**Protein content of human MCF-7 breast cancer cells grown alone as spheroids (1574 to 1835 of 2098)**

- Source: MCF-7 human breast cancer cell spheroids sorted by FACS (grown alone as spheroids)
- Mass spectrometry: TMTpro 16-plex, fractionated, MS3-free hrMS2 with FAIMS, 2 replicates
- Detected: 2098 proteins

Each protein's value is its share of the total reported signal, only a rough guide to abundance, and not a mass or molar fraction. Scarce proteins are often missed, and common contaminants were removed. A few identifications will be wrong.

- PAWR – PRKC apoptosis WT1 regulator protein — 50 ppm
- H3-3A – Histone H3.3 — 50 ppm
- LAMP2 – Lysosome-associated membrane glycoprotein 2 — 50 ppm
- UBE3C – Ubiquitin-protein ligase E3C — 49 ppm
- ILK – Scaffold protein ILK — 49 ppm
- IKBKG – NF-kappa-B essential modulator — 49 ppm
- CKAP5 – Cytoskeleton-associated protein 5 — 49 ppm
- STX7 – Syntaxin-7 — 49 ppm
- PRKCD – Protein kinase C delta type — 49 ppm
- SMCHD1 – Structural maintenance of chromosomes flexible hinge domain-containing protein 1 — 49 ppm
- CKS1B – Cyclin-dependent kinases regulatory subunit 1 — 49 ppm
- IPO9 – Importin-9 — 49 ppm
- GALE – UDP-glucose 4-epimerase — 49 ppm
- PTPN1 – Tyrosine-protein phosphatase non-receptor type 1 — 49 ppm
- PPIG – Peptidyl-prolyl cis-trans isomerase G — 49 ppm
- AASDHPPT – L-aminoadipate-semialdehyde dehydrogenase-phosphopantetheinyl transferase — 49 ppm
- NDUFS3 – NADH dehydrogenase [ubiquinone] iron-sulfur protein 3, mitochondrial — 48 ppm
- SLC4A1AP – Kanadaptin — 48 ppm
- CHMP3 – Charged multivesicular body protein 3 — 48 ppm
- SPAG9 – C-Jun-amino-terminal kinase-interacting protein 4 — 48 ppm
- CALCOCO2 – Calcium-binding and coiled-coil domain-containing protein 2 — 48 ppm
- PYM1 – Partner of Y14 and mago — 48 ppm
- AIMP2 – Aminoacyl tRNA synthase complex-interacting multifunctional protein 2 — 48 ppm
- QDPR – Dihydropteridine reductase — 48 ppm
- RFC4 – Replication factor C subunit 4 — 48 ppm
- RRP9 – U3 small nucleolar RNA-interacting protein 2 — 47 ppm
- SLK – STE20-like serine/threonine-protein kinase — 47 ppm
- NCKAP1 – Nck-associated protein 1 — 47 ppm
- CYRIB – CYFIP-related Rac1 interactor B — 47 ppm
- AKR7A2 – Aflatoxin B1 aldehyde reductase member 2 — 47 ppm
- PAF1 – RNA polymerase II-associated factor 1 homolog — 47 ppm
- GMPPA – Mannose-1-phosphate guanylyltransferase regulatory subunit alpha — 46 ppm
- FHL1 – Four and a half LIM domains protein 1 — 46 ppm
- PCYT1B – Choline-phosphate cytidylyltransferase B — 46 ppm
- IRF2BP2 – Interferon regulatory factor 2-binding protein 2 — 46 ppm
- ANKFY1 – Rabankyrin-5 — 46 ppm
- MINPP1 – Multiple inositol polyphosphate phosphatase 1 — 46 ppm
- COLGALT1 – Procollagen galactosyltransferase 1 — 46 ppm
- RECQL – ATP-dependent DNA helicase Q1 — 46 ppm
- GAPVD1 – GTPase-activating protein and VPS9 domain-containing protein 1 — 46 ppm
- CYB5R1 – NADH-cytochrome b5 reductase 1 — 46 ppm
- PRPF38A – Pre-mRNA-splicing factor 38A — 45 ppm
- GRSF1 – G-rich sequence factor 1 — 45 ppm
- COX4I1 – Cytochrome c oxidase subunit 4 isoform 1, mitochondrial — 45 ppm
- TGFBR2 – TGF-beta receptor type-2 — 45 ppm
- HK2 – Hexokinase-2 — 45 ppm
- RAB18 – Ras-related protein Rab-18 — 45 ppm
- RNF14 – E3 ubiquitin-protein ligase RNF14 — 45 ppm
- COPS2 – COP9 signalosome complex subunit 2 — 45 ppm
- ADIRF – Adipogenesis regulatory factor — 45 ppm
- NUP37 – Nucleoporin Nup37 — 45 ppm
- CIAO2B – Cytosolic iron-sulfur assembly component 2B — 45 ppm
- MBNL1 – Muscleblind-like protein 1 — 45 ppm
- BCAR1 – Breast cancer anti-estrogen resistance protein 1 — 45 ppm
- BTF3 – Transcription factor BTF3 — 44 ppm
- PKN1 – Serine/threonine-protein kinase N1 — 44 ppm
- SEPHS1 – Selenide, water dikinase 1 — 44 ppm
- NT5E – 5'-nucleotidase — 44 ppm
- SPRYD7 – SPRY domain-containing protein 7 — 44 ppm
- SLC35B2 – Adenosine 3'-phospho 5'-phosphosulfate transporter 1 — 44 ppm
- DCTN3 – Dynactin subunit 3 — 44 ppm
- VDAC2 – Non-selective voltage-gated ion channel VDAC2 — 44 ppm
- ACOX1 – Peroxisomal acyl-coenzyme A oxidase 1 — 44 ppm
- PQBP1 – Polyglutamine-binding protein 1 — 44 ppm
- RPL31 – Large ribosomal subunit protein eL31 — 44 ppm
- POGLUT3 – Protein O-glucosyltransferase 3 — 44 ppm
- G3BP2 – Ras GTPase-activating protein-binding protein 2 — 44 ppm
- SNRPB2 – U2 small nuclear ribonucleoprotein B'' — 44 ppm
- GCHFR – GTP cyclohydrolase 1 feedback regulatory protein — 44 ppm
- COPS3 – COP9 signalosome complex subunit 3 — 43 ppm
- ITGA5 – Integrin alpha-5 — 43 ppm
- EIF1 – Eukaryotic translation initiation factor 1 — 43 ppm
- SFXN1 – Sideroflexin-1 — 43 ppm
- NOL3 – Nucleolar protein 3 — 43 ppm
- NUP133 – Nuclear pore complex protein Nup133 — 43 ppm
- BLOC1S2 – Biogenesis of lysosome-related organelles complex 1 subunit 2 — 43 ppm
- IGBP1 – Immunoglobulin-binding protein 1 — 43 ppm
- FAF2 – FAS-associated factor 2 — 43 ppm
- GBF1 – Golgi-specific brefeldin A-resistance guanine nucleotide exchange factor 1 — 43 ppm
- B2M – Beta-2-microglobulin — 43 ppm
- MYO18A – Unconventional myosin-XVIIIa — 43 ppm
- DAXX – Death domain-associated protein 6 — 43 ppm
- ENY2 – Transcription and mRNA export factor ENY2 — 43 ppm
- ADSS2 – Adenylosuccinate synthetase isozyme 2 — 43 ppm
- NOP58 – Nucleolar protein 58 — 42 ppm
- VAPA – Vesicle-associated membrane protein-associated protein A — 42 ppm
- RAB3GAP2 – Rab3 GTPase-activating protein non-catalytic subunit — 42 ppm
- ARMC6 – Armadillo repeat-containing protein 6 — 42 ppm
- CYB5R3 – NADH-cytochrome b5 reductase 3 — 42 ppm
- TRIP6 – Thyroid receptor-interacting protein 6 — 42 ppm
- CUL1 – Cullin-1 — 42 ppm
- CDK11B – Cyclin-dependent kinase 11B — 42 ppm
- NEFM – Neurofilament medium polypeptide — 42 ppm
- CNP – 2',3'-cyclic-nucleotide 3'-phosphodiesterase — 42 ppm
- ANXA4 – Annexin A4 — 42 ppm
- DNAJC10 – DnaJ homolog subfamily C member 10 — 42 ppm
- PITRM1 – Presequence protease, mitochondrial — 41 ppm
- YKT6 – Synaptobrevin homolog YKT6 — 41 ppm
- VPS13C – Intermembrane lipid transfer protein VPS13C — 41 ppm
- PIN4 – Peptidyl-prolyl cis-trans isomerase NIMA-interacting 4 — 41 ppm
- GRK2 – Beta-adrenergic receptor kinase 1 — 41 ppm
- PURB – Transcriptional regulator protein Pur-beta — 41 ppm
- PAPSS1 – Bifunctional 3'-phosphoadenosine 5'-phosphosulfate synthase 1 — 41 ppm
- AP1M2 – AP-1 complex subunit mu-2 — 41 ppm
- PCYT2 – Ethanolamine-phosphate cytidylyltransferase — 41 ppm
- DBT – Lipoamide acyltransferase component of branched-chain alpha-keto acid dehydrogenase complex, mitochondrial — 41 ppm
- POLR2C – DNA-directed RNA polymerase II subunit RPB3 — 41 ppm
- PPP4C – Serine/threonine-protein phosphatase 4 catalytic subunit — 41 ppm
- VTA1 – Vacuolar protein sorting-associated protein VTA1 homolog — 41 ppm
- PPP1R13L – RelA-associated inhibitor — 40 ppm
- DNAJC3 – DnaJ homolog subfamily C member 3 — 40 ppm
- FIP1L1 – Pre-mRNA 3'-end-processing factor FIP1 — 40 ppm
- RAD21 – Double-strand-break repair protein rad21 homolog — 40 ppm
- TBCC – Tubulin-specific chaperone C — 40 ppm
- MAPRE3 – Microtubule-associated protein RP/EB family member 3 — 40 ppm
- PAK3 – Serine/threonine-protein kinase PAK 3 — 40 ppm
- OSBPL2 – Oxysterol-binding protein-related protein 2 — 40 ppm
- PES1 – Pescadillo homolog — 40 ppm
- ACOX3 – Peroxisomal acyl-coenzyme A oxidase 3 — 40 ppm
- COPG2 – Coatomer subunit gamma-2 — 40 ppm
- TRAPPC4 – Trafficking protein particle complex subunit 4 — 39 ppm
- NAGLU – Alpha-N-acetylglucosaminidase — 39 ppm
- TPD52L1 – Tumor protein D53 — 39 ppm
- APIP – Methylthioribulose-1-phosphate dehydratase — 39 ppm
- MON2 – Protein MON2 homolog — 39 ppm
- CCDC97 – Coiled-coil domain-containing protein 97 — 39 ppm
- NOP56 – Nucleolar protein 56 — 39 ppm
- CFL2 – Cofilin-2 — 38 ppm
- SACS – Sacsin — 38 ppm
- ITM2C – Integral membrane protein 2C — 38 ppm
- SCFD1 – Sec1 family domain-containing protein 1 — 38 ppm
- TOLLIP – Toll-interacting protein — 38 ppm
- NCK1 – SH2/SH3 adapter protein NCK1 — 38 ppm
- BASP1 – Brain acid soluble protein 1 — 38 ppm
- STK39 – STE20/SPS1-related proline-alanine-rich protein kinase — 38 ppm
- ACOT2 – Acyl-coenzyme A thioesterase 2, mitochondrial — 38 ppm
- FOXK1 – Forkhead box protein K1 — 38 ppm
- CNN2 – Calponin-2 — 38 ppm
- MAP1B – Microtubule-associated protein 1B — 38 ppm
- NUP54 – Nucleoporin p54 — 38 ppm
- PRPS2 – Ribose-phosphate pyrophosphokinase 2 — 38 ppm
- NOC2L – Nucleolar complex protein 2 homolog — 38 ppm
- RAVER1 – Ribonucleoprotein PTB-binding 1 — 37 ppm
- EIF2B5 – Translation initiation factor eIF2B subunit epsilon — 37 ppm
- SEPTIN10 – Septin-10 — 37 ppm
- STXBP2 – Syntaxin-binding protein 2 — 37 ppm
- INTS9 – Integrator complex subunit 9 — 37 ppm
- COPS6 – COP9 signalosome complex subunit 6 — 37 ppm
- VIPAS39 – Spermatogenesis-defective protein 39 homolog — 37 ppm
- TMEM165 – Putative divalent cation/proton antiporter TMEM165 — 37 ppm
- DYNC1I2 – Cytoplasmic dynein 1 intermediate chain 2 — 37 ppm
- SNRPC – U1 small nuclear ribonucleoprotein C — 37 ppm
- TTC38 – Tetratricopeptide repeat protein 38 — 37 ppm
- AP1G2 – AP-1 complex subunit gamma-like 2 — 37 ppm
- ZNF185 – Zinc finger protein 185 — 37 ppm
- S100A2 – Protein S100-A2 — 37 ppm
- ECPAS – Proteasome adapter and scaffold protein ECM29 — 37 ppm
- METAP1 – Methionine aminopeptidase 1 — 37 ppm
- P3H1 – Prolyl 3-hydroxylase 1 — 36 ppm
- NECAP2 – Adaptin ear-binding coat-associated protein 2 — 36 ppm
- PHPT1 – 14 kDa phosphohistidine phosphatase — 36 ppm
- COG7 – Conserved oligomeric Golgi complex subunit 7 — 36 ppm
- PGM3 – Phosphoacetylglucosamine mutase — 36 ppm
- FLOT1 – Flotillin-1 — 36 ppm
- SUPT5H – Transcription elongation factor SPT5 — 35 ppm
- THOC7 – THO complex subunit 7 — 35 ppm
- LARP1 – La-related protein 1 — 35 ppm
- SH3GLB1 – Endophilin-B1 — 35 ppm
- GNAI3 – Guanine nucleotide-binding protein G(i) subunit alpha-3 — 35 ppm
- MVK – Mevalonate kinase — 35 ppm
- PRIM1 – DNA primase small subunit — 35 ppm
- UBL4A – Ubiquitin-like protein 4A — 35 ppm
- HTN1 – Histatin-1 — 35 ppm
- ZCCHC8 – Zinc finger CCHC domain-containing protein 8 — 35 ppm
- USP10 – Ubiquitin carboxyl-terminal hydrolase 10 — 35 ppm
- MTX2 – Metaxin-2 — 35 ppm
- PRPF6 – Pre-mRNA-processing factor 6 — 35 ppm
- RPS27L – Ribosomal protein eS27-like — 35 ppm
- ADRM1 – Proteasomal ubiquitin receptor ADRM1 — 35 ppm
- PKP2 – Plakophilin-2 — 35 ppm
- RIN1 – Ras and Rab interactor 1 — 34 ppm
- GLRX – Glutaredoxin-1 — 34 ppm
- MRPS35 – Small ribosomal subunit protein mS35 — 34 ppm
- LUC7L – Putative RNA-binding protein Luc7-like 1 — 34 ppm
- SNRNP27 – U4/U6.U5 small nuclear ribonucleoprotein 27 kDa protein — 34 ppm
- MRPS31 – Small ribosomal subunit protein mS31 — 34 ppm
- UBE2E1 – Ubiquitin-conjugating enzyme E2 E1 — 34 ppm
- COMMD9 – COMM domain-containing protein 9 — 34 ppm
- CST2 – Cystatin-SA — 34 ppm
- CSNK2B – Casein kinase II subunit beta — 34 ppm
- TSSC4 – U5 small nuclear ribonucleoprotein TSSC4 — 34 ppm
- HSPBP1 – Hsp70-binding protein 1 — 34 ppm
- TXLNA – Alpha-taxilin — 33 ppm
- MAPK14 – Mitogen-activated protein kinase 14 — 33 ppm
- HLA-B – HLA class I histocompatibility antigen, B alpha chain — 33 ppm
- NSDHL – Sterol-4-alpha-carboxylate 3-dehydrogenase, decarboxylating — 33 ppm
- RRAGD – Ras-related GTP-binding protein D — 33 ppm
- TSNAX – Translin-associated protein X — 33 ppm
- COIL – Coilin — 33 ppm
- PYCARD – Apoptosis-associated speck-like protein containing a CARD — 33 ppm
- APPL1 – DCC-interacting protein 13-alpha — 33 ppm
- KRR1 – KRR1 small subunit processome component homolog — 33 ppm
- SRPK1 – SRSF protein kinase 1 — 33 ppm
- PARVA – Alpha-parvin — 33 ppm
- NDUFA2 – NADH dehydrogenase [ubiquinone] 1 alpha subcomplex subunit 2 — 33 ppm
- POLR2D – DNA-directed RNA polymerase II subunit RPB4 — 33 ppm
- IWS1 – Protein IWS1 homolog — 33 ppm
- GBA1 – Lysosomal acid glucosylceramidase — 32 ppm
- AP3D1 – AP-3 complex subunit delta-1 — 32 ppm
- MYBBP1A – Myb-binding protein 1A — 32 ppm
- NELFCD – Negative elongation factor C/D — 32 ppm
- LACTB – Serine beta-lactamase-like protein LACTB, mitochondrial — 32 ppm
- TRAPPC12 – Trafficking protein particle complex subunit 12 — 32 ppm
- GALNT2 – Polypeptide N-acetylgalactosaminyltransferase 2 — 32 ppm
- M6PR – Cation-dependent mannose-6-phosphate receptor — 32 ppm
- ACY1 – Aminoacylase-1 — 32 ppm
- CD81 – CD81 antigen — 32 ppm
- ATP6V0D1 – V-type proton ATPase subunit d 1 — 32 ppm
- SRP19 – Signal recognition particle 19 kDa protein — 32 ppm
- BCL2L1 – Bcl-2-like protein 1 — 32 ppm
- ATP5F1D – ATP synthase F(1) complex subunit delta, mitochondrial — 32 ppm
- H6PD – GDH/6PGL endoplasmic bifunctional protein — 32 ppm
- PLCG1 – 1-phosphatidylinositol 4,5-bisphosphate phosphodiesterase gamma-1 — 32 ppm
- INF2 – Inverted formin-2 — 31 ppm
- KRI1 – Protein KRI1 homolog — 31 ppm
- ABHD10 – Palmitoyl-protein thioesterase ABHD10, mitochondrial — 31 ppm
- MRPL45 – Large ribosomal subunit protein mL45 — 31 ppm
- IK – Protein Red — 31 ppm
- FAH – Fumarylacetoacetase — 31 ppm
- NUDT16 – U8 snoRNA-decapping enzyme — 31 ppm
- TBL1XR1 – F-box-like/WD repeat-containing protein TBL1XR1 — 31 ppm
- ATP6V1G1 – V-type proton ATPase subunit G 1 — 31 ppm
- SYNRG – Synergin gamma — 31 ppm
- RTCA – RNA 3'-terminal phosphate cyclase — 31 ppm
- CTNNB1 – Catenin beta-1 — 31 ppm
- RAB35 – Ras-related protein Rab-35 — 30 ppm
- POLR2E – DNA-directed RNA polymerases I, II, and III subunit RPABC1 — 30 ppm
- LYPLA2 – Acyl-protein thioesterase 2 — 30 ppm
- SETD1A – Histone-lysine N-methyltransferase SETD1A — 30 ppm
- ANXA7 – Annexin A7 — 30 ppm
- PDP1 – [Pyruvate dehydrogenase [acetyl-transferring]]-phosphatase 1, mitochondrial — 30 ppm
- MYEF2 – Myelin expression factor 2 — 30 ppm
- CLIC3 – Chloride intracellular channel protein 3 — 30 ppm
- DKC1 – H/ACA ribonucleoprotein complex subunit DKC1 — 30 ppm
- TRADD – Tumor necrosis factor receptor type 1-associated DEATH domain protein — 30 ppm
- TBC1D15 – TBC1 domain family member 15 — 30 ppm
- PPP1R18 – Phostensin — 30 ppm
- ME2 – NAD-dependent malic enzyme, mitochondrial — 30 ppm
- CUL4B – Cullin-4B — 30 ppm
- ARHGEF2 – Rho guanine nucleotide exchange factor 2 — 30 ppm
- PTTG1IP – Pituitary tumor-transforming gene 1 protein-interacting protein — 30 ppm
- VAV2 – Guanine nucleotide exchange factor VAV2 — 29 ppm
- RANBP3 – Ran-binding protein 3 — 29 ppm
- LRWD1 – Leucine-rich repeat and WD repeat-containing protein 1 — 29 ppm
- SP100 – Nuclear autoantigen Sp-100 — 29 ppm
- VAMP3 – Vesicle-associated membrane protein 3 — 29 ppm
- SUGP2 – SURP and G-patch domain-containing protein 2 — 29 ppm
- SMNDC1 – Survival of motor neuron-related-splicing factor 30 — 29 ppm
- LGALSL – Galectin-related protein — 29 ppm
- PCMT1 – Protein-L-isoaspartate(D-aspartate) O-methyltransferase — 28 ppm
- PGAM5 – Serine/threonine-protein phosphatase PGAM5, mitochondrial — 28 ppm
- MPRIP – Myosin phosphatase Rho-interacting protein — 28 ppm